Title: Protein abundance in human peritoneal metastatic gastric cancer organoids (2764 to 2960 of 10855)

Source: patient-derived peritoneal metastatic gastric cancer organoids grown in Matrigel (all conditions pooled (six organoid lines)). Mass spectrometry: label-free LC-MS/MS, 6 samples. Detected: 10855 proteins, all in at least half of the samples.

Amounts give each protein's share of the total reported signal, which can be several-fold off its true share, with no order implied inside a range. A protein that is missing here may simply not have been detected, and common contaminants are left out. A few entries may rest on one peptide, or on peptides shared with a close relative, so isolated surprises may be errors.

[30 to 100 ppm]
gene	protein
ABCC3	ATP-binding cassette sub-family C member 3
ACP2	Lysosomal acid phosphatase
ADAP1	Arf-GAP with dual PH domain-containing protein 1
ADGB	Androglobin
ADPRS	ADP-ribosylhydrolase ARH3
AGL	Glycogen debranching enzyme
AGPAT3	1-acyl-sn-glycerol-3-phosphate acyltransferase gamma
AHCYL2	Adenosylhomocysteinase 3
AKAP1	A-kinase anchor protein 1, mitochondrial
ALDH3B1	Aldehyde dehydrogenase family 3 member B1
APLP2	Amyloid beta precursor like protein 2
ARHGAP12	Rho GTPase-activating protein 12
ARMCX3	Armadillo repeat-containing X-linked protein 3
ASF1B	Histone chaperone ASF1B
ATP6V1C1	V-type proton ATPase subunit C 1
ATPAF1	ATP synthase mitochondrial F1 complex assembly factor 1
AUP1	Lipid droplet-regulating VLDL assembly factor AUP1
B4GALT1	Beta-1,4-galactosyltransferase 1
BCAS1	Breast carcinoma-amplified sequence 1
BLVRA	Biliverdin reductase A
BPHL	Serine hydrolase BPHL
BSPRY	B box and SPRY domain-containing protein
BUD23	18S rRNA (guanine-N(7))-methyltransferase
C11orf54	Ester hydrolase C11orf54
C1D	Nuclear nucleic acid-binding protein C1D
C1GALT1C1	C1GALT1-specific chaperone 1
C4BPA	C4b-binding protein alpha chain
CA12	Carbonic anhydrase 12
CBFB	Core-binding factor subunit beta
CBR4	3-oxoacyl-[acyl-carrier-protein] reductase
CCDC134	Coiled-coil domain-containing protein 134
CDCP1	CUB domain-containing protein 1
CDNF	Cerebral dopamine neurotrophic factor
CHD1	Chromodomain-helicase-DNA-binding protein 1
CNOT1	CCR4-NOT transcription complex subunit 1
COL17A1	Collagen alpha-1(XVII) chain
COPS4	COP9 signalosome complex subunit 4
COQ6	Ubiquinone biosynthesis monooxygenase COQ6, mitochondrial
CREG1	Protein CREG1
CSK	Tyrosine-protein kinase CSK
CTCF	Transcriptional repressor CTCF
CTNNA2	Catenin alpha-2
CTNNB1	Catenin beta-1
CTR9	RNA polymerase-associated protein CTR9 homolog
CYP20A1	Cytochrome P450 20A1
DHRS3	Short-chain dehydrogenase/reductase 3
DMD	Dystrophin
DNAJC2	DnaJ homolog subfamily C member 2
DOCK7	Dedicator of cytokinesis protein 7
DUSP3	Dual specificity protein phosphatase 3
EIF2B4	Translation initiation factor eIF2B subunit delta
EIPR1	EARP and GARP complex-interacting protein 1
ELAC2	Zinc phosphodiesterase ELAC protein 2
EMC4	ER membrane protein complex subunit 4
ENDOG	Endonuclease G, mitochondrial
ENOPH1	Enolase-phosphatase E1
EXOSC10	Exosome complex component 10
EXOSC2	Exosome complex component RRP4
FAM114A1	Protein NOXP20
FLAD1	FAD synthase
FRK	Tyrosine-protein kinase FRK
FXYD3	FXYD domain-containing ion transport regulator 3
GALNT4	Polypeptide N-acetylgalactosaminyltransferase 4
GEMIN5	Gem-associated protein 5
GGA1	ADP-ribosylation factor-binding protein GGA1
GINS4	DNA replication complex GINS protein SLD5
GNPAT	Dihydroxyacetone phosphate acyltransferase
GOLGA3	Golgin subfamily A member 3
GOSR1	Golgi SNAP receptor complex member 1
GRAMD1C	Protein Aster-C
GTF2F1	General transcription factor IIF subunit 1
HDGFL2	Hepatoma-derived growth factor-related protein 2
HLA-E	HLA class I histocompatibility antigen, alpha chain E
HS1BP3	HCLS1-binding protein 3
IFI35	Interferon-induced 35 kDa protein
IMP4	U3 small nucleolar ribonucleoprotein protein IMP4
INTS11	Integrator complex subunit 11
ISG20L2	Interferon-stimulated 20 kDa exonuclease-like 2
KIF3B	Kinesin-like protein KIF3B
KRR1	KRR1 small subunit processome component homolog
LACTB	Serine beta-lactamase-like protein LACTB, mitochondrial
LEO1	RNA polymerase-associated protein LEO1
LRWD1	Leucine-rich repeat and WD repeat-containing protein 1
LSM12	Protein LSM12
LYAR	Cell growth-regulating nucleolar protein
LZIC	Protein LZIC
MACROD1	ADP-ribose glycohydrolase MACROD1
MARK2	Serine/threonine-protein kinase MARK2
MDK	Midkine
MEAK7	MTOR-associated protein MEAK7
MGST2	Microsomal glutathione S-transferase 2
MIA2	Melanoma inhibitory activity protein 2
MICU1	Calcium uptake protein 1, mitochondrial
MMAB	Corrinoid adenosyltransferase MMAB
MROH1	Maestro heat-like repeat-containing protein family member 1
MRPL48	Large ribosomal subunit protein mL48
MRPL49	Large ribosomal subunit protein mL49
MRPS25	Small ribosomal subunit protein mS25
MSI2	RNA-binding protein Musashi homolog 2
MTIF2	Translation initiation factor IF-2, mitochondrial
MUSK	Muscle, skeletal receptor tyrosine-protein kinase
MYG1	MYG1 exonuclease
MYH1	Myosin-1
NAAA	N-acylethanolamine-hydrolyzing acid amidase
NCAPD2	Condensin complex subunit 1
NCK1	SH2/SH3 adapter protein NCK1
NDUFAF4	NADH dehydrogenase [ubiquinone] 1 alpha subcomplex assembly factor 4
NECTIN2	Nectin-2
NHLRC2	NHL repeat-containing protein 2
NOL11	Nucleolar protein 11
NSA2	Ribosome biogenesis protein NSA2 homolog
NTMT1	N-terminal Xaa-Pro-Lys N-methyltransferase 1
NUP188	Nucleoporin NUP188
OGA	Protein O-GlcNAcase
OSBPL9	Oxysterol-binding protein-related protein 9
PAK1	Serine/threonine-protein kinase PAK 1
PDS5A	Sister chromatid cohesion protein PDS5 homolog A
PDS5B	Sister chromatid cohesion protein PDS5 homolog B
PERP	p53 apoptosis effector related to PMP-22
PEX3	Peroxisomal biogenesis factor 3
PIN1	Peptidyl-prolyl cis-trans isomerase NIMA-interacting 1
PIN4	Peptidyl-prolyl cis-trans isomerase NIMA-interacting 4
PKLR	Pyruvate kinase PKLR
PLCD3	1-phosphatidylinositol 4,5-bisphosphate phosphodiesterase delta-3
POLR1A	DNA-directed RNA polymerase I subunit RPA1
PPIG	Peptidyl-prolyl cis-trans isomerase G
PPME1	Protein phosphatase methylesterase 1
PPP2R5D	Serine/threonine-protein phosphatase 2A 56 kDa regulatory subunit delta isoform
PPP3CA	Protein phosphatase 3 catalytic subunit alpha
PRKAA1	5'-AMP-activated protein kinase catalytic subunit alpha-1
PROCR	Endothelial protein C receptor
PTDSS1	Phosphatidylserine synthase 1
PTPN11	Tyrosine-protein phosphatase non-receptor type 11
PURA	Transcriptional activator protein Pur-alpha
PYCARD	Apoptosis-associated speck-like protein containing a CARD
RAB22A	Ras-related protein Rab-22A
RABL3	Rab-like protein 3
RELA	Transcription factor p65
RHOT1	Mitochondrial Rho GTPase 1
RMND1	Required for meiotic nuclear division protein 1 homolog
RPA3	Replication protein A 14 kDa subunit
RPP30	Ribonuclease P protein subunit p30
RRP15	RRP15-like protein
RRP1B	Ribosomal RNA processing protein 1 homolog B
RSU1	Ras suppressor protein 1
SARS2	Serine--tRNA ligase, mitochondrial
SH3BP1	SH3 domain-binding protein 1
SHPRH	E3 ubiquitin-protein ligase SHPRH
SHTN1	Shootin-1
SLC12A7	Solute carrier family 12 member 7
SLC22A8	Organic anion transporter 3
SLC4A2	Anion exchange protein 2
SNTB2	Beta-2-syntrophin
SPPL2A	Signal peptide peptidase-like 2A
SPRYD7	SPRY domain-containing protein 7
SPTLC2	Serine palmitoyltransferase 2
STAG2	Cohesin subunit SA-2
SURF6	Surfeit locus protein 6
SYNJ2BP	Synaptojanin-2-binding protein
SYVN1	E3 ubiquitin-protein ligase synoviolin
TACC2	Transforming acidic coiled-coil-containing protein 2
TBCK	TBC domain-containing protein kinase-like protein
TBL1XR1	F-box-like/WD repeat-containing protein TBL1XR1
TEP1	Telomerase protein component 1
THOC7	THO complex subunit 7
THYN1	Thymocyte nuclear protein 1
TMEM106B	Transmembrane protein 106B
TMEM256	Transmembrane protein 256
TMEM258	Dolichyl-diphosphooligosaccharide--protein glycosyltransferase subunit TMEM258
TMEM41B	Transmembrane protein 41B
TMPRSS4	Transmembrane protease serine 4
TMSB4X	Thymosin beta-4
TMX4	Thioredoxin-related transmembrane protein 4
TNPO3	Transportin-3
TRABD	TraB domain-containing protein
TRAPPC1	Trafficking protein particle complex subunit 1
TRIQK	Triple QxxK/R motif-containing protein
TRRAP	Transformation/transcription domain-associated protein
TXLNA	Alpha-taxilin
UBE2D1/UBE2D4	Ubiquitin-conjugating enzyme E2 D1
UBR1	E3 ubiquitin-protein ligase UBR1
UBXN1	UBX domain-containing protein 1
UCK2	Uridine-cytidine kinase 2
USP25	Ubiquitin carboxyl-terminal hydrolase 25
UTP18	U3 small nucleolar RNA-associated protein 18 homolog
VKORC1	Vitamin K epoxide reductase complex subunit 1
VPS28	Vacuolar protein sorting-associated protein 28 homolog
VSNL1	Visinin-like protein 1
WASF2	Actin-binding protein WASF2
WBP2	WW domain-binding protein 2
WDR18	WD repeat-containing protein 18
WDR36	WD repeat-containing protein 36
WDR5	WD repeat-containing protein 5
YTHDF2	YTH domain-containing family protein 2
ZC3H13	Zinc finger CCCH domain-containing protein 13
ZC3H14	Zinc finger CCCH domain-containing protein 14
ZNF324	Zinc finger protein 324A